== Tc00.1047053506585.70, NADPH--hemoprotein reductase, Trypanosoma cruzi ==

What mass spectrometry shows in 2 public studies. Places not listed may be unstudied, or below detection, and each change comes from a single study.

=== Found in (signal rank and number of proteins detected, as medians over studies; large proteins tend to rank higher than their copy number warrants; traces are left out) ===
• epimastigotes; no. 1100 of 7500 (1 study)
• trypomastigotes; no. 1800 of 3400 (1 study)
• amastigotes; no. 2100 of 4700 (1 study)
• cultured cells; no. 1400 of 1900 (1 study)

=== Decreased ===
• amastigote vs epimastigote stage — Trypanosoma cruzi CL Brener parasites — 2.4× (n=8)